KRR1 KRR1 small subunit processome component, Candida albicans

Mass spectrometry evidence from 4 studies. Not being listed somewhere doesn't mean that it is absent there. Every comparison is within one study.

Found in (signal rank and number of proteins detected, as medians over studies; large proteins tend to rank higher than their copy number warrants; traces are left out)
cultured cells	rank 1500 of 3600 (3 studies, 600 to 1700)
bone marrow-derived macrophages (Mus musculus with Candida albicans)	rank 4800 of 9300 (1 study)

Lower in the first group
Candida albicans SC5314 cells; Lee medium vs YNB minimal medium: 3.1-fold (n=4)